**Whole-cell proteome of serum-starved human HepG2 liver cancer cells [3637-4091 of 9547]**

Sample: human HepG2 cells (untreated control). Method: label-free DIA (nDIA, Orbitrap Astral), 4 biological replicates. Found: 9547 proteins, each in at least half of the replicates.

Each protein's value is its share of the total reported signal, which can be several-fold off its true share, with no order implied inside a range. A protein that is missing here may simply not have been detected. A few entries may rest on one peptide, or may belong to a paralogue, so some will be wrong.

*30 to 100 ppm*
Gene	Accession
ABCD1	P33897
ALDH1L2	Q3SY69
ALG1	Q9BT22
ANK2	Q01484
ATAD2	Q6PL18
ATG7	O95352
BLOC1S1	P78537
BPHL	Q86WA6
C5orf22	Q49AR2
C8orf33	Q9H7E9
CAMSAP3	Q9P1Y5
CD47	Q08722
CD7	P09564
CDC40	O60508
CES2	O00748
CGGBP1	Q9UFW8
CHMP7	Q8WUX9
CLIP2	Q9UDT6
CLYBL	Q8N0X4
CMSS1	Q9BQ75
CNTNAP1	P78357
CTDSPL2	Q05D32
DCTN5	Q9BTE1
DDX31	Q9H8H2
DHX33	Q9H6R0
DIS3L2	Q8IYB7
DMD	P11532
DOCK1	Q14185
DPH5	Q9H2P9
ELAVL4	P26378
ERC1	Q8IUD2
ERCC3	P19447
EXOC6B	Q9Y2D4
FITM2	Q8N6M3
FLYWCH2	Q96CP2
FNTB	P49356
FOCAD	Q5VW36
FTSJ1	Q9UET6
GATB	O75879
GRIPAP1	Q4V328
GTF2E2	P29084
HSBP1	O75506
HTATSF1	O43719
INTS3	Q68E01
IQSEC2	Q5JU85
ISCA2	Q86U28
ITSN1	Q15811
KDM3B	Q7LBC6
KDSR	Q06136
KNTC1	P50748
L2HGDH	Q9H9P8
LAMA1	P25391
LAMB2	P55268
LEO1	Q8WVC0
METTL16	Q86W50
MLH1	P40692
MRM1	Q6IN84
MT-ND4	P03905
MYO1D	O94832
NDUFA3	O95167
NFYA	P23511
OGT	O15294
OPLAH	O14841
PGPEP1	Q9NXJ5
PLCB3	Q01970
POLR1B	Q9H9Y6
PRKCA	P17252
PSMB8	P28062
PSMB9	P28065
PTPRA	P18433
PUM2	Q8TB72
PVR	P15151
RFT1	Q96AA3
RPP40	O75818
RRP8	O43159
RUSF1	Q96GQ5
SEC11C	Q9BY50
SEC23B	Q15437
SERF2	P84101
SLC12A2	P55011
SLC2A3	P11169
SPNS1	Q9H2V7
SPTLC2	O15270
SRBD1	Q8N5C6
STAG1	Q8WVM7
STAMBP	O95630
STARD7	Q9NQZ5
TBC1D9B	Q66K14
THOC5	Q13769
TIMP3	P35625
TMEM209	Q96SK2
TPRKB	Q9Y3C4
TRUB2	O95900
UNC13D	Q70J99
USE1	Q9NZ43
USP19	O94966
UTP14C	Q5TAP6
UXT	Q9UBK9
WARS2	Q9UGM6
WASHC4	Q2M389
YAP1	P46937
YIPF4	Q9BSR8

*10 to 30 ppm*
Symbol	Accession
ABCB6	Q9NP58
ABCD2	Q9UBJ2
ABHD16A	O95870
ABLIM1	O14639
ACBD6	Q9BR61
ACOX2	Q99424
ADGB	Q8N7X0
AFG2A	Q8NB90
AGO2	Q9UKV8
AKAP17A	Q02040
AKT1S1	Q96B36
ALG11	Q2TAA5
ALG8	Q9BVK2
ALKBH5	Q6P6C2
ANAPC2	Q9UJX6
ANKRD28	O15084
ANKS1A	Q92625
ANKZF1	Q9H8Y5
ANO10	Q9NW15
ARB2A	Q8WUF8
ARHGAP12	Q8IWW6
ARHGAP35	Q9NRY4
ARID2	Q68CP9
ARPIN	Q7Z6K5
ARSI	Q5FYB1
ATRX	P46100
ATXN2	Q99700
AVL9	Q8NBF6
B4GAT1	O43505
BCKDHB	P21953
BCR	P11274
BIRC6	Q9NR09
BOLA3	Q53S33
BRCC3	P46736
BRI3BP	Q8WY22
BTAF1	O14981
C12orf57	Q99622
C2CD5	Q86YS7
C2orf72	A6NCS6
CA5B	Q9Y2D0
CARNMT1	Q8N4J0
CAVIN2	O95810
CBFB	Q13951
CBX4	O00257
CBX8	Q9HC52
CCDC59	Q9P031
CD320	Q9NPF0
CD46	P15529
CD59	P13987
CDC16	Q13042
CDC23	Q9UJX2
CDS2	O95674
CENPF	P49454
CEP170	Q5SW79
CEP44	Q9C0F1
CHMP1B	Q7LBR1
CLASP2	O75122
CLIP1	P30622
CLN6	Q9NWW5
CLP1	Q92989
CMC2	Q9NRP2
CNNM3	Q8NE01
COMMD8	Q9NX08
CORO1A	P31146
COX19	Q49B96
CPQ	Q9Y646
CREBBP	Q92793
CRYBG1	Q9Y4K1
CTSH	P09668
CWC27	Q6UX04
D2HGDH	Q8N465
DAP	P51397
DCAF7	P61962
DCLK3	Q9C098
DCUN1D5	Q9BTE7
DDX20	Q9UHI6
DGCR8	Q8WYQ5
DHPS	P49366
DIAPH2	O60879
DNAJB4	Q9UDY4
DOCK5	Q9H7D0
DOCK6	Q96HP0
DPF2	Q92785
DSC3	Q14574
DST	Q03001
EDEM3	Q9BZQ6
EEF1A2	Q05639
EFL1	Q7Z2Z2
EGFR	P00533
EIF2D	P41214
EIF4E2	O60573
ELOA	Q14241
EPHB4	P54760
EPN1	Q9Y6I3
EPN2	O95208
ERBIN	Q96RT1
ERCC2	P18074
ERG28	Q9UKR5
ETFDH	Q16134
EXOC1	Q9NV70
EXOC5	O00471
EYA3	Q99504
FADS1	O60427
FAM114A2	Q9NRY5
FAM168B	A1KXE4
FAM20B	O75063
FAM210A	Q96ND0
FAM210B	Q96KR6
FAT1	Q14517
FBXL12	Q9NXK8
FBXL18	Q96ME1
FBXO7	Q9Y3I1
FKBP15	Q5T1M5
GALK2	Q01415
GCC2	Q8IWJ2
GCSH	P23434
GEMIN2	O14893
GEMIN7	Q9H840
GINS3	Q9BRX5
GIPC1	O14908
GLE1	Q53GS7
GLT8D1	Q68CQ7
GM2A	P17900
GOLGA7	Q7Z5G4
GOLPH3L	Q9H4A5
GPC6	Q9Y625
GSK3A	P49840
GSK3B	P49841
GSTM2	P28161
GUF1	Q8N442
H3C15	Q71DI3
HACL1	Q9UJ83
HELZ2	Q9BYK8
HMBS	P08397
HMCES	Q96FZ2
HOOK3	Q86VS8
HPD	P32754
HSF1	Q00613
INF2	Q27J81
INPPL1	O15357
INTS1	Q8N201
IPO11	Q9UI26
IPO8	O15397
ITM2B	Q9Y287
KAT8	Q9H7Z6
KHDRBS3	O75525
KIAA1143	Q96AT1
KIAA1217	Q5T5P2
KIF11	P52732
KIF1B	O60333
KIF22	Q14807
KRI1	Q8N9T8
KRT1	P04264
LAPTM4B	Q86VI4
LDLR	P01130
LENG8	Q96PV6
LGMN	Q99538
LIN7C	Q9NUP9
LLGL2	Q6P1M3
LRRFIP2	Q9Y608
LTN1	O94822
LYRM4	Q9HD34
MAN1B1	Q9UKM7
MAP2K6	P52564
MAP3K2	Q9Y2U5
MAPK10	P53779
MBD2	Q9UBB5
MBLAC2	Q68D91
MED15	Q96RN5
MED17	Q9NVC6
MED23	Q9ULK4
MED24	O75448
MED25	Q71SY5
MGMT	P16455
MIA2	Q96PC5
MPP7	Q5T2T1
MRPS18C	Q9Y3D5
MT-ND1	P03886
MTARC1	Q5VT66
MTMR2	Q13614
MYO1F	O00160
MYO5B	Q9ULV0
NACC1	Q96RE7
NADSYN1	Q6IA69
NCBP3	Q53F19
NCKIPSD	Q9NZQ3
NDUFAF1	Q9Y375
NDUFB5	O43674
NFYB	P25208
NGEF	Q8N5V2
NME2P1	O60361
NOA1	Q8NC60
NOL4L	Q96MY1
NOP10	Q9NPE3
NRF1	Q16656
NSUN4	Q96CB9
NT5C3A	Q9H0P0
NT5C3B	Q969T7
NTHL1	P78549
NUDT16	Q96DE0
NUDT16L1	Q9BRJ7
NUDT19	A8MXV4
NUDT4B	A0A024RBG1
NUMBL	Q9Y6R0
OCRL	Q01968
OPA3	Q9H6K4
ORC2	Q13416
ORC5	O43913
OSBPL11	Q9BXB4
OSBPL3	Q9H4L5
PAK4	O96013
PANK4	Q9NVE7
PBK	Q96KB5
PCBD2	Q9H0N5
PCNX4	Q63HM2
PDIA2	Q13087
PDPK2P	Q6A1A2
PGK2	P07205
PHAX	Q9H814
PHF6	Q8IWS0
PHKG2	P15735
PHLDB2	Q86SQ0
PITHD1	Q9GZP4
PITPNA	Q00169
PKIG	Q9Y2B9
PKP4	Q99569
PLA2G15	Q8NCC3
PLEKHM2	Q8IWE5
PLGRKT	Q9HBL7
PLS1	Q14651
POLD3	Q15054
POLG2	Q9UHN1
POM121C	A8CG34
POP4	O95707
PPIL2	Q13356
PPM1A	P35813
PPOX	P50336
PPP1R2	P41236
PPP1R2B	Q6NXS1
PPP1R9A	Q9ULJ8
PPP2R1B	P30154
PPP2R2D	Q66LE6
PPP4R3B	Q5MIZ7
PRC1	O43663
PRIM1	P49642
PRKD1	Q15139
PROC	P04070
PSMG3	Q9BT73
PTPN12	Q05209
PTPRK	Q15262
PTTG1IP	P53801
PYCR3	Q53H96
RAB17	Q9H0T7
RAB33B	Q9H082
RAB4B	P61018
RAB9A	P51151
RABGAP1	Q9Y3P9
RABL3	Q5HYI8
RACGAP1	Q9H0H5
RALGAPA1	Q6GYQ0
RANBP6	O60518
RBFOX2	O43251
RBM3	P98179
RBM33	Q96EV2
RBM7	Q9Y580
REEP3	Q6NUK4
RIPK1	Q13546
RNASEH2A	O75792
RNASEH2C	Q8TDP1
RPRD2	Q5VT52
RPS6KA1	Q15418
RTN4IP1	Q8WWV3
SBNO1	A3KN83
SBNO2	Q9Y2G9
SCAF8	Q9UPN6
SCFD2	Q8WU76
SDC2	P34741
SDR39U1	Q9NRG7
SEPTIN6	Q14141
SETD3	Q86TU7
SFSWAP	Q12872
SFT2D1	Q8WV19
SFXN2	Q96NB2
SIRT3	Q9NTG7
SLC13A5	Q86YT5
SLC22A3	O75751
SLC25A15	Q9Y619
SLC27A2	O14975
SLC38A3	Q99624
SLC7A6	Q92536
SLIT1	O75093
SMAP1	Q8IYB5
SMAP2	Q8WU79
SMARCD2	Q92925
SMARCD3	Q6STE5
SMC6	Q96SB8
SMYD3	Q9H7B4
SNX15	Q9NRS6
SPCS1	Q9Y6A9
SRA1	Q9HD15
STARD10	Q9Y365
STAT5A	P42229
STRBP	Q96SI9
STRN4	Q9NRL3
STX16	O14662
STXBP6	Q8NFX7
SUDS3	Q9H7L9
SYS1	Q8N2H4
TAF9	Q16594
TBC1D22A	Q8WUA7
TBK1	Q9UHD2
TEX264	Q9Y6I9
THUMPD3	Q9BV44
TIMM22	Q9Y584
TIMM23	O14925
TMEM254	Q8TBM7
TMEM65	Q6PI78
TNFRSF10B	O14763
TOMM7	Q9P0U1
TONSL	Q96HA7
TOR1A	O14656
TRAPPC5	Q8IUR0
TSSC4	Q9Y5U2
TTC17	Q96AE7
TTC9C	Q8N5M4
TXLNG	Q9NUQ3
UBAC2	Q8NBM4
UBE2R2	Q712K3
UBE4B	O95155
UBR5	O95071
UBXN6	Q9BZV1
UGT2A2	P0DTE5
UNC79	Q9P2D8
URM1	Q9BTM9
USP34	Q70CQ2
USP47	Q96K76
VASN	Q6EMK4
VCPIP1	Q96JH7
VIRMA	Q69YN4
VPS13A	Q96RL7
VTI1B	Q9UEU0
WAPL	Q7Z5K2
WASHC2A	Q641Q2
WASL	O00401
WDR6	Q9NNW5
WNK1	Q9H4A3
XAB2	Q9HCS7
XPO4	Q9C0E2
ZC3H13	Q5T200
ZC3HAV1L	Q96H79
ZFPL1	O95159
ZFYVE19	Q96K21
ZGPAT	Q8N5A5